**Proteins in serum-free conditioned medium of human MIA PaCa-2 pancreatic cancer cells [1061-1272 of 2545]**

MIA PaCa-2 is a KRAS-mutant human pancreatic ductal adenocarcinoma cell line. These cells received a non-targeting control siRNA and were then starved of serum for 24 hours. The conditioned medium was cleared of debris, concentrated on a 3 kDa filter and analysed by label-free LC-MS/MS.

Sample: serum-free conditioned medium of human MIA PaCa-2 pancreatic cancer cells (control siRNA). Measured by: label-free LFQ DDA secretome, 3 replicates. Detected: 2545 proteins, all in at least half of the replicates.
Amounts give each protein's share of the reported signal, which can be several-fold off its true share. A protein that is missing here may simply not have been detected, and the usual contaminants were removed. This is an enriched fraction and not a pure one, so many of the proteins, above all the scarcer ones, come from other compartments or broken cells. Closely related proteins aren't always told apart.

rank	symbol	abundance (ppm)	detected in	known location
1061	NMD3	73	3/3	cytoplasm and nucleus
1062	CKB	73	3/3	cytoplasm and cytosol
1063	UPF1	72	3/3	cytoplasm and p-body
1064	PDGFD	72	3/3	secreted
1065	PGM2	72	3/3	cytoplasm and cytosol
1066	HMGN1	72	3/3	nucleus and cytoplasm
1067	NEDD8	72	3/3	nucleus
1068	NIT2	72	3/3	cytoplasm
1069	PHPT1	72	3/3	cytoplasm
1070	PCYT1A/PCYT1B	72	3/3	cytoplasm and cytosol
1071	QDPR	71	3/3	
1072	PDXK	71	3/3	cytoplasm and cytosol
1073	RPA3	71	3/3	nucleus
1074	H3-7/H3-5/H3C15/…	71	2/3	nucleus and chromosome
1075	RPL29	71	2/3	cytoplasm
1076	PSIP1	70	3/3	nucleus
1077	RNASE4	70	3/3	secreted
1078	NAA10	70	3/3	cytoplasm and nucleus
1079	ME1	70	3/3	cytoplasm
1080	LYAR	70	3/3	nucleus and nucleolus
1081	RHOA	70	3/3	cell membrane and cytoplasm
1082	AKR7A2	70	3/3	mitochondrion and Golgi
1083	NT5DC1	69	3/3	
1084	RSL1D1	69	3/3	nucleus and nucleolus
1085	CANX	69	3/3	endoplasmic reticulum and mitochondrion
1086	TRIR	69	3/3	
1087	HK2	69	3/3	mitochondrion and cytoplasm
1088	PLBD1	69	3/3	lysosome
1089	U2AF1	69	3/3	nucleus
1090	VEGFA	69	3/3	cytoplasm and nucleus
1091	SRP14	69	3/3	cytoplasm
1092	RTN1	69	3/3	endoplasmic reticulum and Golgi
1093	FHL2	69	3/3	cytoplasm and nucleus
1094	CDC42	68	3/3	cell membrane and cytoplasm
1095	FKBP10	68	3/3	endoplasmic reticulum
1096	NAPA	68	3/3	cell membrane
1097	MCM5	68	3/3	nucleus and chromosome
1098	DDX5	68	3/3	nucleus and nucleolus
1099	GLUD1/GLUD2	68	3/3	mitochondrion and endoplasmic reticulum
1100	MAD2L1	68	3/3	nucleus and chromosome
1101	MANBA	68	3/3	lysosome
1102	TBL1XR1	68	3/3	nucleus
1103	PSMF1	68	3/3	cytoplasm and endoplasmic reticulum
1104	SART1	68	3/3	nucleus
1105	BSG	67	3/3	melanosome and cell membrane
1106	CSRP1	67	3/3	nucleus
1107	TP53I3	67	3/3	
1108	EEF1E1	67	3/3	cytoplasm and cytosol
1109	RAB1A	67	3/3	Golgi and endoplasmic reticulum
1110	ARF1/ARF3	67	3/3	Golgi and synapse
1111	ASH2L	67	3/3	nucleus
1112	CARS1	66	3/3	cytoplasm
1113	SBDS	66	3/3	cytoplasm and nucleus
1114	GCNT2	66	3/3	Golgi
1115	PPIH	66	3/3	nucleus and cytoplasm
1116	SNX6	66	3/3	early endosome and early endosome membrane
1117	DDX42	66	3/3	cytoplasm and nucleus
1118	CALB2	66	3/3	synapse and cell projection
1119	DYNLRB1	65	3/3	cytoplasm and cytoskeleton
1120	GSPT2	65	3/3	cytoplasm
1121	KPNA1	65	3/3	cytoplasm and nucleus
1122	PWP1	65	3/3	nucleus and nucleolus
1123	PPIF	65	3/3	mitochondrion
1124	CBX5	65	3/3	nucleus and chromosome
1125	MSH2	64	3/3	nucleus and chromosome
1126	UBE2S	64	3/3	
1127	RPL23	64	3/3	cytoplasm
1128	FEN1	64	3/3	nucleus and nucleolus
1129	PSMD9	64	3/3	
1130	GET3	64	3/3	cytoplasm and endoplasmic reticulum
1131	TIPRL	64	3/3	cytoplasm
1132	IDE	63	3/3	cytoplasm and cytosol
1133	BZW2	63	3/3	cytoplasm
1134	PPM1F	63	3/3	
1135	EXTL2	63	3/3	endoplasmic reticulum and secreted
1136	COPS3	63	3/3	cytoplasm and nucleus
1137	IFT25	63	3/3	cell projection and cilium
1138	RPIA	63	3/3	
1139	SARNP	63	3/3	nucleus
1140	CSTF1	62	3/3	nucleus
1141	SUPT5H	62	3/3	nucleus
1142	ADAM17	62	3/3	cell membrane
1143	KIF23	62	3/3	nucleus and cytoplasm
1144	RPRD1B	62	3/3	nucleus
1145	ICAM5	62	3/3	membrane
1146	TARDBP	62	3/3	nucleus and cytoplasm
1147	ACBD3	62	3/3	Golgi and mitochondrion
1148	LSM2	62	3/3	nucleus
1149	COPS2	62	3/3	cytoplasm and nucleus
1150	NOP56	62	3/3	nucleus and nucleolus
1151	SRI	62	3/3	cytoplasm and sarcoplasmic reticulum membrane
1152	ITPA	62	3/3	cytoplasm
1153	ARL3	61	3/3	Golgi and cytoplasm
1154	SNX12	61	3/3	membrane
1155	ANLN	61	3/3	nucleus and cytoplasm
1156	CBFB	61	3/3	nucleus
1157	RPS9	61	3/3	cytoplasm and nucleus
1158	COL6A2	61	3/3	secreted and extracellular space
1159	EPHA2	61	3/3	cell membrane and cell projection
1160	LAP3	61	3/3	cytoplasm
1161	TPP2	60	3/3	cytoplasm and nucleus
1162	GNB1	60	3/3	
1163	TRMT112	60	3/3	nucleus and nucleoplasm
1164	HEXIM1	60	3/3	nucleus and cytoplasm
1165	L1CAM	60	3/3	cell membrane and cell projection
1166	PSPC1	60	3/3	nucleus and nucleolus
1167	KLK5	59	3/3	secreted
1168	PSMD8	59	3/3	
1169	RGMB	59	3/3	cell membrane and membrane raft
1170	PRKDC	59	3/3	nucleus and nucleolus
1171	PUS7	59	3/3	nucleus
1172	DTYMK	59	3/3	
1173	MRI1	59	3/3	nucleus and cytoplasm
1174	CARM1	59	3/3	nucleus and cytoplasm
1175	ISG15	59	3/3	cytoplasm and secreted
1176	BCAM	59	3/3	cell membrane
1177	COL6A3	59	3/3	secreted and extracellular space
1178	EXOSC2	59	3/3	cytoplasm and nucleus
1179	ARPC5L	59	3/3	cytoplasm and cytoskeleton
1180	SF3B6	58	3/3	nucleus
1181	PCDH1	58	3/3	cell junction and cell membrane
1182	PTRHD1	58	3/3	
1183	AP1G1	58	3/3	Golgi and cytoplasmic vesicle
1184	ARPC4	58	3/3	cytoplasm and cytoskeleton
1185	USP10	58	3/3	cytoplasm and nucleus
1186	PITPNA	58	3/3	cytoplasm and nucleus
1187	PEA15	58	3/3	cytoplasm
1188	EIF2A	58	3/3	
1189	RELA	58	3/3	nucleus and cytoplasm
1190	PDLIM7	58	3/3	cytoplasm and cytoskeleton
1191	SNRPA1	57	3/3	nucleus
1192	CRLF1	57	3/3	secreted
1193	MYCBP	57	3/3	cytoplasm and nucleus
1194	BCAP31	57	3/3	endoplasmic reticulum
1195	RAC1/RAC2/RAC3	57	3/3	cell membrane and melanosome
1196	ISYNA1	57	3/3	cytoplasm
1197	HLA-C	57	3/3	cell membrane and endoplasmic reticulum
1198	PSMG1	56	3/3	cytoplasm and endoplasmic reticulum
1199	ADRM1	56	3/3	cytoplasm and nucleus
1200	CTBS	56	3/3	lysosome
1201	RUFY1	56	3/3	early endosome membrane
1202	DRG1	56	3/3	nucleus and cytoplasm
1203	CASP8	56	3/3	cytoplasm and nucleus
1204	SMC1A	56	3/3	nucleus and chromosome
1205	ATXN2L	56	3/3	membrane and cytoplasm
1206	PFKL	56	3/3	cytoplasm
1207	LAMA5	56	3/3	secreted and extracellular space
1208	TIAL1	56	3/3	nucleus and cytoplasm
1209	NCBP1	55	3/3	nucleus and cytoplasm
1210	LYPLA1	55	3/3	cytoplasm and cell membrane
1211	CNN2	55	3/3	
1212	CZIB	55	3/3	
1213	SEC13	55	3/3	cytoplasmic vesicle and copii-coated vesicle membrane
1214	COMT	55	3/3	cytoplasm and cell membrane
1215	UFM1	55	3/3	nucleus and cytoplasm
1216	EPB41L2	55	3/3	cytoplasm and cytoskeleton
1217	GRPEL1	55	3/3	mitochondrion
1218	IPO4	54	3/3	cytoplasm and nucleus
1219	RPL35A	54	3/3	cytoplasm
1220	MYO18A	54	3/3	Golgi and cytoplasm
1221	SMC3	54	3/3	nucleus and chromosome
1222	CPD	54	3/3	cell membrane
1223	RPA2	54	3/3	nucleus and pml body
1224	HSBP1	54	3/3	nucleus
1225	ERO1A	54	3/3	endoplasmic reticulum and Golgi
1226	LSM12	54	3/3	cytoplasm
1227	SHMT1	54	3/3	cytoplasm
1228	SDC1	54	3/3	membrane and secreted
1229	ILKAP	54	3/3	cytoplasm
1230	TYMS	53	3/3	nucleus and cytoplasm
1231	SSBP1	53	3/3	mitochondrion
1232	GPS1	53	3/3	cytoplasm and nucleus
1233	ULBP2/RAET1L/RAET1G	53	3/3	cell membrane and endoplasmic reticulum
1234	AP1M1	53	3/3	Golgi and cytoplasmic vesicle
1235	HNRNPUL1	53	3/3	nucleus
1236	MCMBP	53	3/3	nucleus
1237	PODXL	53	3/3	apical cell membrane and cell projection
1238	IGF2BP3	53	3/3	nucleus and cytoplasm
1239	RBM25	53	3/3	nucleus and cytoplasm
1240	GIPC1	53	3/3	cytoplasm and membrane
1241	HCFC1	53	3/3	cytoplasm and nucleus
1242	SPR	52	3/3	cytoplasm
1243	SUPT6H	52	3/3	nucleus
1244	NQO2	52	3/3	cytoplasm
1245	BIN1	52	3/3	nucleus and cytoplasm
1246	PACSIN2	52	3/3	cytoplasm and cytoskeleton
1247	ASNS	51	3/3	
1248	PXN	51	3/3	cytoplasm and cytoskeleton
1249	MANF	51	3/3	secreted and endoplasmic reticulum
1250	KIF11	51	3/3	cytoplasm and cytoskeleton
1251	NPM3	51	3/3	nucleus and nucleolus
1252	NOP58	51	3/3	nucleus and nucleolus
1253	TUBB4A	51	3/3	cytoplasm and cytoskeleton
1254	DDX39A	51	3/3	nucleus and cytoplasm
1255	AP1B1	51	3/3	Golgi and cytoplasmic vesicle
1256	THUMPD1	51	3/3	
1257	STAT3	51	3/3	cytoplasm and nucleus
1258	NDUFAB1	50	3/3	mitochondrion
1259	OGFOD1	50	3/3	cytoplasm and nucleus
1260	PGM3	50	3/3	
1261	PPP1R2/PPP1R2B	50	3/3	
1262	PTGDS	50	3/3	rough endoplasmic reticulum and nucleus
1263	TOR1B	50	3/3	endoplasmic reticulum and nucleus
1264	PLAUR	50	3/3	cell membrane and cell projection
1265	NENF	50	3/3	secreted and extracellular space
1266	TRIP6	50	3/3	cytoplasm and cytoskeleton
1267	PQBP1	50	3/3	nucleus and cytoplasmic granule
1268	CSNK2B	50	3/3	nucleus
1269	TIGAR	50	3/3	cytoplasm and nucleus
1270	NCKAP1	50	3/3	cell membrane and cell projection
1271	ZFR	50	3/3	nucleus and cytoplasm
1272	NUDCD2	50	3/3	chromosome and centromere